**CL 18:2_18:1_18:1_18:1**

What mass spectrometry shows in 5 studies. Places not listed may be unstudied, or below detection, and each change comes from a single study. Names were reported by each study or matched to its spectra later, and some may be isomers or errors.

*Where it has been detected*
- cerebrum (Mus musculus) — 2 studies
- A549 cells (Homo sapiens) — 1 study
- LS174T cells (Homo sapiens) — 1 study
- RCC4 cells (Homo sapiens) — 1 study
- liver (Mus musculus) — 1 study
- spinal cord (Mus musculus) — 1 study